**Protein abundance in untreated human HCT116 colorectal carcinoma cells (1 to 294 of 5888)**

HCT116 is a human colorectal carcinoma cell line widely used in cancer and drug studies. These cells served as untreated controls in a study of auranofin, a gold-containing drug that inhibits thioredoxin reductase 1 and disturbs cellular redox balance. Whole cells were lysed, their proteins fully reduced and alkylated, and the lysate was digested for conventional expression proteomics with isobaric tags.

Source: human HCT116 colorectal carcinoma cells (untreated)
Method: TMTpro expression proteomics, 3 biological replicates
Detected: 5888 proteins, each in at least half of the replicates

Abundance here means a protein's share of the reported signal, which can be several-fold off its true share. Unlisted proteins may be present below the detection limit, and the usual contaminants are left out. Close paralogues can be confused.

1. EEF2 (Elongation factor 2) [P13639]: 0.88%
2. GAPDH (Glyceraldehyde-3-phosphate dehydrogenase) [P04406]: 0.87%
3. AKAP12 (A-kinase anchor protein 12) [Q02952]: 0.71%
4. HSP90AB1 (Heat shock protein HSP 90-beta) [P08238]: 0.71%
5. PKM (Pyruvate kinase PKM) [P14618]: 0.6%
6. ENO1 (Alpha-enolase) [P06733]: 0.58%
7. HSPA8 (Heat shock cognate 71 kDa protein) [P11142]: 0.57%
8. MYH9 (Myosin-9) [P35579]: 0.56%
9. AHNAK (Neuroblast differentiation-associated protein AHNAK) [Q09666]: 0.52%
10. EZR (Ezrin) [P15311]: 0.5%
11. ACTN4 (Alpha-actinin-4) [O43707]: 0.49%
12. EEF1A1 (Elongation factor 1-alpha 1) [P68104]: 0.49%
13. HSPD1 (60 kDa heat shock protein, mitochondrial) [P10809]: 0.49%
14. STIP1 (Stress-induced-phosphoprotein 1) [P31948]: 0.43%
15. TUBB (Tubulin beta chain) [P07437]: 0.42%
16. LDHB (L-lactate dehydrogenase B chain) [P07195]: 0.37%
17. ALDOA (Fructose-bisphosphate aldolase A) [P04075]: 0.37%
18. VCL (Vinculin) [P18206]: 0.36%
19. HSPA5 (Endoplasmic reticulum chaperone BiP) [P11021]: 0.36%
20. HSP90AA1 (Heat shock protein HSP 90-alpha) [P07900]: 0.35%
21. FASN (Fatty acid synthase) [P49327]: 0.34%
22. LDHA (L-lactate dehydrogenase A chain) [P00338]: 0.34%
23. P4HB (Protein disulfide-isomerase) [P07237]: 0.34%
24. FLNA (Filamin-A) [P21333]: 0.34%
25. HSP90B1 (Endoplasmin) [P14625]: 0.33%
26. CCT8 (T-complex protein 1 subunit theta) [P50990]: 0.33%
27. CCT5 (T-complex protein 1 subunit epsilon) [P48643]: 0.32%
28. TKT (Transketolase) [P29401]: 0.3%
29. MAP4 (Microtubule-associated protein 4) [P27816]: 0.29%
30. YWHAZ (14-3-3 protein zeta/delta) [P63104]: 0.29%
31. CLTC (Clathrin heavy chain 1) [Q00610]: 0.28%
32. HSPA1A (Heat shock 70 kDa protein 1A) [P0DMV8]: 0.27%
33. CCT7 (T-complex protein 1 subunit eta) [Q99832]: 0.26%
34. LMNA (Prelamin-A/C) [P02545]: 0.26%
35. ANXA2 (Annexin A2) [P07355]: 0.26%
36. HSPA9 (Stress-70 protein, mitochondrial) [P38646]: 0.26%
37. CCT2 (T-complex protein 1 subunit beta) [P78371]: 0.26%
38. PGK1 (Phosphoglycerate kinase 1) [P00558]: 0.26%
39. VCP (Transitional endoplasmic reticulum ATPase) [P55072]: 0.25%
40. FLNB (Filamin-B) [O75369]: 0.25%
41. PLEC (Plectin) [Q15149]: 0.25%
42. CCT6A (T-complex protein 1 subunit zeta) [P40227]: 0.25%
43. CCT3 (T-complex protein 1 subunit gamma) [P49368]: 0.24%
44. TCP1 (T-complex protein 1 subunit alpha) [P17987]: 0.24%
45. SPTAN1 (Spectrin alpha chain, non-erythrocytic 1) [Q13813]: 0.23%
46. NPM1 (Nucleophosmin) [P06748]: 0.23%
47. TUBA1C (Tubulin alpha-1C chain) [Q9BQE3]: 0.23%
48. PPIA (Peptidyl-prolyl cis-trans isomerase A) [P62937]: 0.23%
49. PFN1 (Profilin-1) [P07737]: 0.23%
50. KHSRP (Far upstream element-binding protein 2) [Q92945]: 0.22%
51. NCL (Nucleolin) [P19338]: 0.22%
52. DDB1 (DNA damage-binding protein 1) [Q16531]: 0.22%
53. KRT18 (Keratin, type I cytoskeletal 18) [P05783]: 0.22%
54. NME2 (Nucleoside diphosphate kinase B) [P22392]: 0.21%
55. CCT4 (T-complex protein 1 subunit delta) [P50991]: 0.21%
56. HSPA4 (Heat shock 70 kDa protein 4) [P34932]: 0.21%
57. PRDX1 (Peroxiredoxin-1) [Q06830]: 0.21%
58. YWHAE (14-3-3 protein epsilon) [P62258]: 0.2%
59. CFL1 (Cofilin-1) [P23528]: 0.2%
60. ACLY (ATP-citrate synthase) [P53396]: 0.2%
61. AHCY (Adenosylhomocysteinase) [P23526]: 0.2%
62. DYNC1H1 (Cytoplasmic dynein 1 heavy chain 1) [Q14204]: 0.2%
63. SFN (14-3-3 protein sigma) [P31947]: 0.2%
64. PTMA (Prothymosin alpha) [P06454]: 0.19%
65. SPTBN1 (Spectrin beta chain, non-erythrocytic 1) [Q01082]: 0.19%
66. RPL5 (Large ribosomal subunit protein uL18) [P46777]: 0.19%
67. PAICS (Bifunctional phosphoribosylaminoimidazole carboxylase/phosphoribosylaminoimidazole succinocarboxamide synthetase) [P22234]: 0.19%
68. TPI1 (Triosephosphate isomerase) [P60174]: 0.19%
69. ALDH1A3 (Retinaldehyde dehydrogenase 3) [P47895]: 0.19%
70. CAND1 (Cullin-associated NEDD8-dissociated protein 1) [Q86VP6]: 0.18%
71. PFKP (ATP-dependent 6-phosphofructokinase, platelet type) [Q01813]: 0.18%
72. TPR (Nucleoprotein TPR) [P12270]: 0.18%
73. ATP5F1A (ATP synthase F(1) complex subunit alpha, mitochondrial) [P25705]: 0.18%
74. PYGL (Glycogen phosphorylase, liver form) [P06737]: 0.18%
75. SHMT2 (Serine hydroxymethyltransferase, mitochondrial) [P34897]: 0.17%
76. PCNA (Proliferating cell nuclear antigen) [P12004]: 0.17%
77. GDI2 (Rab GDP dissociation inhibitor beta) [P50395]: 0.17%
78. RUVBL2 (RuvB-like 2) [Q9Y230]: 0.17%
79. GARS1 (Glycine--tRNA ligase) [P41250]: 0.17%
80. EIF4B (Eukaryotic translation initiation factor 4B) [P23588]: 0.17%
81. GPI (Glucose-6-phosphate isomerase) [P06744]: 0.17%
82. CAP1 (Adenylyl cyclase-associated protein 1) [Q01518]: 0.16%
83. FSCN1 (Fascin) [Q16658]: 0.16%
84. RPS27A (Ubiquitin-ribosomal protein eS31 fusion protein) [P62979]: 0.16%
85. G6PD (Glucose-6-phosphate 1-dehydrogenase) [P11413]: 0.16%
86. MDH2 (Malate dehydrogenase, mitochondrial) [P40926]: 0.16%
87. NUDC (Nuclear migration protein nudC) [Q9Y266]: 0.15%
88. IPO5 (Importin-5) [O00410]: 0.15%
89. PGAM1 (Phosphoglycerate mutase 1) [P18669]: 0.15%
90. GSR (Glutathione reductase, mitochondrial) [P00390]: 0.15%
91. NAA15 (N-alpha-acetyltransferase 15, NatA auxiliary subunit) [Q9BXJ9]: 0.15%
92. CPOX (Oxygen-dependent coproporphyrinogen-III oxidase, mitochondrial) [P36551]: 0.15%
93. PDIA3 (Protein disulfide-isomerase A3) [P30101]: 0.15%
94. EEF1G (Elongation factor 1-gamma) [P26641]: 0.14%
95. FUBP1 (Far upstream element-binding protein 1) [Q96AE4]: 0.14%
96. RPSA (Small ribosomal subunit protein uS2) [P08865]: 0.14%
97. MDH1 (Malate dehydrogenase, cytoplasmic) [P40925]: 0.14%
98. RRBP1 (Ribosome-binding protein 1) [Q9P2E9]: 0.14%
99. RACK1 (Small ribosomal subunit protein RACK1) [P63244]: 0.14%
100. RPS4X (Small ribosomal subunit protein eS4, X isoform) [P62701]: 0.14%
101. PABPC1 (Polyadenylate-binding protein 1) [P11940]: 0.14%
102. RPL4 (Large ribosomal subunit protein uL4) [P36578]: 0.14%
103. SERBP1 (SERPINE1 mRNA-binding protein 1) [Q8NC51]: 0.14%
104. PSMD2 (26S proteasome non-ATPase regulatory subunit 2) [Q13200]: 0.14%
105. PDIA4 (Protein disulfide-isomerase A4) [P13667]: 0.14%
106. AARS1 (Alanine--tRNA ligase, cytoplasmic) [P49588]: 0.14%
107. NPEPPS (Puromycin-sensitive aminopeptidase) [P55786]: 0.14%
108. MSN (Moesin) [P26038]: 0.14%
109. EEA1 (Early endosome antigen 1) [Q15075]: 0.14%
110. IMPDH2 (Inosine-5'-monophosphate dehydrogenase 2) [P12268]: 0.14%
111. LASP1 (LIM and SH3 domain protein 1) [Q14847]: 0.14%
112. EIF4A1 (Eukaryotic initiation factor 4A-I) [P60842]: 0.13%
113. CALM1 (Calmodulin-1) [P0DP23]: 0.13%
114. TLN1 (Talin-1) [Q9Y490]: 0.13%
115. TALDO1 (Transaldolase) [P37837]: 0.13%
116. PARK7 (Parkinson disease protein 7) [Q99497]: 0.13%
117. GOT1 (Aspartate aminotransferase, cytoplasmic) [P17174]: 0.13%
118. HMGB1 (High mobility group protein B1) [P09429]: 0.13%
119. SSB (Lupus La protein) [P05455]: 0.13%
120. ATP5F1B (ATP synthase F(1) complex subunit beta, mitochondrial) [P06576]: 0.13%
121. FABP5 (Fatty acid-binding protein 5) [Q01469]: 0.13%
122. ATIC (Bifunctional purine biosynthesis protein ATIC) [P31939]: 0.13%
123. NASP (Nuclear autoantigenic sperm protein) [P49321]: 0.13%
124. PRKDC (DNA-dependent protein kinase catalytic subunit) [P78527]: 0.13%
125. ANXA3 (Annexin A3) [P12429]: 0.13%
126. NOLC1 (Nucleolar and coiled-body phosphoprotein 1) [Q14978]: 0.13%
127. KRT19 (Keratin, type I cytoskeletal 19) [P08727]: 0.13%
128. LIMA1 (LIM domain and actin-binding protein 1) [Q9UHB6]: 0.12%
129. EFTUD2 (116 kDa U5 small nuclear ribonucleoprotein component) [Q15029]: 0.12%
130. KIF5B (Kinesin-1 heavy chain) [P33176]: 0.12%
131. RUVBL1 (RuvB-like 1) [Q9Y265]: 0.12%
132. LTA4H (Leukotriene A-4 hydrolase) [P09960]: 0.12%
133. CALR (Calreticulin) [P27797]: 0.12%
134. PPA1 (Inorganic pyrophosphatase) [Q15181]: 0.12%
135. HSPH1 (Heat shock protein 105 kDa) [Q92598]: 0.12%
136. DNMT1 (DNA (cytosine-5)-methyltransferase 1) [P26358]: 0.12%
137. PA2G4 (Proliferation-associated protein 2G4) [Q9UQ80]: 0.12%
138. CHORDC1 (Cysteine and histidine-rich domain-containing protein 1) [Q9UHD1]: 0.12%
139. HSPE1 (10 kDa heat shock protein, mitochondrial) [P61604]: 0.12%
140. ABCE1 (ATP-binding cassette sub-family E member 1) [P61221]: 0.12%
141. YWHAG (14-3-3 protein gamma) [P61981]: 0.12%
142. CAPN2 (Calpain-2 catalytic subunit) [P17655]: 0.12%
143. PSMD1 (26S proteasome non-ATPase regulatory subunit 1) [Q99460]: 0.12%
144. MTHFD1 (C-1-tetrahydrofolate synthase, cytoplasmic) [P11586]: 0.12%
145. AK2 (Adenylate kinase 2, mitochondrial) [P54819]: 0.12%
146. EIF5A (Eukaryotic translation initiation factor 5A-1) [P63241]: 0.11%
147. EEF1D (Elongation factor 1-delta) [P29692]: 0.11%
148. CAPN1 (Calpain-1 catalytic subunit) [P07384]: 0.11%
149. RRM1 (Ribonucleoside-diphosphate reductase large subunit) [P23921]: 0.11%
150. GOT2 (Aspartate aminotransferase, mitochondrial) [P00505]: 0.11%
151. TXNRD1 (Thioredoxin reductase 1, cytoplasmic) [Q16881]: 0.11%
152. CKB (Creatine kinase B-type) [P12277]: 0.11%
153. PRDX6 (Peroxiredoxin-6) [P30041]: 0.11%
154. PLIN3 (Perilipin-3) [O60664]: 0.11%
155. RPS3 (Small ribosomal subunit protein uS3) [P23396]: 0.11%
156. PSMA1 (Proteasome subunit alpha type-1) [P25786]: 0.11%
157. TARS1 (Threonine--tRNA ligase 1, cytoplasmic) [P26639]: 0.11%
158. LGALS1 (Galectin-1) [P09382]: 0.11%
159. PPP2R1A (Serine/threonine-protein phosphatase 2A 65 kDa regulatory subunit A alpha isoform) [P30153]: 0.11%
160. MTAP (S-methyl-5'-thioadenosine phosphorylase) [Q13126]: 0.11%
161. IDH1 (Isocitrate dehydrogenase [NADP] cytoplasmic) [O75874]: 0.11%
162. RPL3 (Large ribosomal subunit protein uL3) [P39023]: 0.11%
163. THOP1 (Thimet oligopeptidase) [P52888]: 0.11%
164. FKBP4 (Peptidyl-prolyl cis-trans isomerase FKBP4) [Q02790]: 0.11%
165. TFRC (Transferrin receptor protein 1) [P02786]: 0.11%
166. H1-4 (Histone H1.4) [P10412]: 0.11%
167. HDGF (Hepatoma-derived growth factor) [P51858]: 0.11%
168. TCOF1 (Treacle protein) [Q13428]: 0.11%
169. SYNCRIP (Heterogeneous nuclear ribonucleoprotein Q) [O60506]: 0.11%
170. MCM6 (DNA replication licensing factor MCM6) [Q14566]: 0.11%
171. CAPRIN1 (Caprin-1) [Q14444]: 0.11%
172. OAT (Ornithine aminotransferase, mitochondrial) [P04181]: 0.11%
173. PLS3 (Plastin-3) [P13797]: 0.1%
174. PSMC5 (26S proteasome regulatory subunit 8) [P62195]: 0.1%
175. H2BC12 (Histone H2B type 1-K) [O60814]: 0.1%
176. ILF3 (Interleukin enhancer-binding factor 3) [Q12906]: 0.1%
177. DLD (Dihydrolipoyl dehydrogenase, mitochondrial) [P09622]: 0.1%
178. CLIC1 (Chloride intracellular channel protein 1) [O00299]: 0.1%
179. FLNC (Filamin-C) [Q14315]: 0.1%
180. RPS3A (Small ribosomal subunit protein eS1) [P61247]: 0.1%
181. NARS1 (Asparagine--tRNA ligase, cytoplasmic) [O43776]: 0.1%
182. TRAP1 (Heat shock protein 75 kDa, mitochondrial) [Q12931]: 0.1%
183. HNRNPK (Heterogeneous nuclear ribonucleoprotein K) [P61978]: 0.1%
184. ARHGDIA (Rho GDP-dissociation inhibitor 1) [P52565]: 0.1%
185. PPAT (Amidophosphoribosyltransferase) [Q06203]: 0.1%
186. PRRC2C (Protein PRRC2C) [Q9Y520]: 0.099%
187. IQGAP1 (Ras GTPase-activating-like protein IQGAP1) [P46940]: 0.099%
188. CSE1L (Exportin-2) [P55060]: 0.099%
189. RPS2 (Small ribosomal subunit protein uS5) [P15880]: 0.099%
190. MKI67 (Proliferation marker protein Ki-67) [P46013]: 0.099%
191. DHX15 (ATP-dependent RNA helicase DHX15) [O43143]: 0.098%
192. MCM3 (DNA replication licensing factor MCM3) [P25205]: 0.098%
193. ISYNA1 (Inositol-3-phosphate synthase 1) [Q9NPH2]: 0.097%
194. CAPZB (F-actin-capping protein subunit beta) [P47756]: 0.097%
195. PGD (6-phosphogluconate dehydrogenase, decarboxylating) [P52209]: 0.097%
196. CTTN (Src substrate cortactin) [Q14247]: 0.096%
197. WDR1 (WD repeat-containing protein 1) [O75083]: 0.096%
198. ST13 (Hsc70-interacting protein) [P50502]: 0.095%
199. TRIM28 (Transcription intermediary factor 1-beta) [Q13263]: 0.095%
200. ME1 (NADP-dependent malic enzyme) [P48163]: 0.094%
201. ANXA5 (Annexin A5) [P08758]: 0.094%
202. YWHAQ (14-3-3 protein theta) [P27348]: 0.094%
203. HNRNPD (Heterogeneous nuclear ribonucleoprotein D0) [Q14103]: 0.093%
204. UBAP2L (Ubiquitin-associated protein 2-like) [Q14157]: 0.093%
205. XRN2 (5'-3' exoribonuclease 2) [Q9H0D6]: 0.092%
206. SEPTIN9 (Septin-9) [Q9UHD8]: 0.092%
207. SARS1 (Serine--tRNA ligase, cytoplasmic) [P49591]: 0.091%
208. ACOT7 (Cytosolic acyl coenzyme A thioester hydrolase) [O00154]: 0.091%
209. PRMT1 (Protein arginine N-methyltransferase 1) [Q99873]: 0.091%
210. OLA1 (Obg-like ATPase 1) [Q9NTK5]: 0.09%
211. GSS (Glutathione synthetase) [P48637]: 0.09%
212. ACTN1 (Alpha-actinin-1) [P12814]: 0.09%
213. RDX (Radixin) [P35241]: 0.089%
214. RCC2 (Protein RCC2) [Q9P258]: 0.089%
215. ADSL (Adenylosuccinate lyase) [P30566]: 0.089%
216. DDX39B (Spliceosome RNA helicase DDX39B) [Q13838]: 0.089%
217. SET (Protein SET) [Q01105]: 0.088%
218. RAN (GTP-binding nuclear protein Ran) [P62826]: 0.088%
219. CDC37 (Hsp90 co-chaperone Cdc37) [Q16543]: 0.088%
220. CTNNA1 (Catenin alpha-1) [P35221]: 0.088%
221. TXN (Thioredoxin) [P10599]: 0.088%
222. PSMA5 (Proteasome subunit alpha type-5) [P28066]: 0.087%
223. PSAT1 (Phosphoserine aminotransferase) [Q9Y617]: 0.087%
224. APEH (Acylamino-acid-releasing enzyme) [P13798]: 0.087%
225. PSMA6 (Proteasome subunit alpha type-6) [P60900]: 0.087%
226. FUS (RNA-binding protein FUS) [P35637]: 0.086%
227. VARS1 (Valine--tRNA ligase) [P26640]: 0.086%
228. EIF5B (Eukaryotic translation initiation factor 5B) [O60841]: 0.086%
229. ANXA1 (Annexin A1) [P04083]: 0.086%
230. EIF3A (Eukaryotic translation initiation factor 3 subunit A) [Q14152]: 0.085%
231. PSMD12 (26S proteasome non-ATPase regulatory subunit 12) [O00232]: 0.085%
232. COPB2 (Coatomer subunit beta') [P35606]: 0.085%
233. CNDP2 (Cytosolic non-specific dipeptidase) [Q96KP4]: 0.085%
234. TUFM (Elongation factor Tu, mitochondrial) [P49411]: 0.084%
235. MAT2A (S-adenosylmethionine synthase isoform type-2) [P31153]: 0.084%
236. GSPT1 (Eukaryotic peptide chain release factor GTP-binding subunit ERF3A) [P15170]: 0.083%
237. TXNDC5 (Thioredoxin domain-containing protein 5) [Q8NBS9]: 0.083%
238. RPS6 (Small ribosomal subunit protein eS6) [P62753]: 0.083%
239. MYL6 (Myosin light polypeptide 6) [P60660]: 0.082%
240. SNRNP200 (U5 small nuclear ribonucleoprotein 200 kDa helicase) [O75643]: 0.082%
241. ASNS (Asparagine synthetase [glutamine-hydrolyzing]) [P08243]: 0.082%
242. HYOU1 (Hypoxia up-regulated protein 1) [Q9Y4L1]: 0.082%
243. HNRNPU (Heterogeneous nuclear ribonucleoprotein U) [Q00839]: 0.082%
244. UBA1 (Ubiquitin-like modifier-activating enzyme 1) [P22314]: 0.081%
245. HEXB (Beta-hexosaminidase subunit beta) [P07686]: 0.081%
246. ATXN2L (Ataxin-2-like protein) [Q8WWM7]: 0.081%
247. LRRFIP1 (Leucine-rich repeat flightless-interacting protein 1) [Q32MZ4]: 0.081%
248. PSMC2 (26S proteasome regulatory subunit 7) [P35998]: 0.081%
249. RPS16 (Small ribosomal subunit protein uS9) [P62249]: 0.081%
250. NME1 (Nucleoside diphosphate kinase A) [P15531]: 0.081%
251. ACTR3 (Actin-related protein 3) [P61158]: 0.08%
252. UGDH (UDP-glucose 6-dehydrogenase) [O60701]: 0.08%
253. NAMPT (Nicotinamide phosphoribosyltransferase) [P43490]: 0.08%
254. PRMT5 (Protein arginine N-methyltransferase 5) [O14744]: 0.08%
255. STRAP (Serine-threonine kinase receptor-associated protein) [Q9Y3F4]: 0.079%
256. GLO1 (Lactoylglutathione lyase) [Q04760]: 0.079%
257. CLIP1 (CAP-Gly domain-containing linker protein 1) [P30622]: 0.079%
258. PGM2 (Phosphopentomutase) [Q96G03]: 0.079%
259. PRPF19 (Pre-mRNA-processing factor 19) [Q9UMS4]: 0.079%
260. GANAB (Neutral alpha-glucosidase AB) [Q14697]: 0.078%
261. ADH5 (Alcohol dehydrogenase class-3) [P11766]: 0.078%
262. DARS1 (Aspartate--tRNA ligase, cytoplasmic) [P14868]: 0.078%
263. PGM1 (Phosphoglucomutase-1) [P36871]: 0.078%
264. PCBP1 (Poly(rC)-binding protein 1) [Q15365]: 0.078%
265. COPA (Coatomer subunit alpha) [P53621]: 0.078%
266. WARS1 (Tryptophan--tRNA ligase, cytoplasmic) [P23381]: 0.078%
267. MIF (Macrophage migration inhibitory factor) [P14174]: 0.077%
268. ACAT1 (Acetyl-CoA acetyltransferase, mitochondrial) [P24752]: 0.077%
269. RRM2 (Ribonucleoside-diphosphate reductase subunit M2) [P31350]: 0.077%
270. RPLP0 (Large ribosomal subunit protein uL10) [P05388]: 0.077%
271. LONP1 (Lon protease homolog, mitochondrial) [P36776]: 0.077%
272. NHERF1 (Na(+)/H(+) exchange regulatory cofactor NHE-RF1) [O14745]: 0.077%
273. ACTR2 (Actin-related protein 2) [P61160]: 0.076%
274. MCM7 (DNA replication licensing factor MCM7) [P33993]: 0.076%
275. ARF1 (ADP-ribosylation factor 1) [P84077]: 0.076%
276. PFKM (ATP-dependent 6-phosphofructokinase, muscle type) [P08237]: 0.076%
277. COTL1 (Coactosin-like protein) [Q14019]: 0.076%
278. GART (Trifunctional purine biosynthetic protein adenosine-3) [P22102]: 0.076%
279. PSMA3 (Proteasome subunit alpha type-3) [P25788]: 0.076%
280. USP5 (Ubiquitin carboxyl-terminal hydrolase 5) [P45974]: 0.075%
281. PNP (Purine nucleoside phosphorylase) [P00491]: 0.075%
282. RPS21 (Small ribosomal subunit protein eS21) [P63220]: 0.075%
283. BTF3 (Transcription factor BTF3) [P20290]: 0.075%
284. SMS (Spermine synthase) [P52788]: 0.075%
285. TPT1 (Translationally-controlled tumor protein) [P13693]: 0.075%
286. YWHAH (14-3-3 protein eta) [Q04917]: 0.075%
287. GLUD1 (Glutamate dehydrogenase 1, mitochondrial) [P00367]: 0.075%
288. SORD (Sorbitol dehydrogenase) [Q00796]: 0.074%
289. EIF2S1 (Eukaryotic translation initiation factor 2 subunit 1) [P05198]: 0.074%
290. CUL1 (Cullin-1) [Q13616]: 0.074%
291. PSMA7 (Proteasome subunit alpha type-7) [O14818]: 0.073%
292. FH (Fumarate hydratase, mitochondrial) [P07954]: 0.073%
293. SF3B3 (Splicing factor 3B subunit 3) [Q15393]: 0.073%
294. PSMC3 (26S proteasome regulatory subunit 6A) [P17980]: 0.073%

The most abundant proteins are the usual workhorses of a proliferating cell line: translation factors (EEF2, EEF1A1), glycolytic enzymes (GAPDH, PKM, ENO1, ALDOA, LDHA, LDHB), chaperones (HSP90AB1, HSPA8, HSPD1 and most subunits of the CCT chaperonin) and cytoskeletal proteins (MYH9, ACTN4, FLNA, VCL). The scaffold AKAP12 and the membrane–cytoskeleton linkers AHNAK and ezrin also rank near the top, fitting an adherent epithelial line.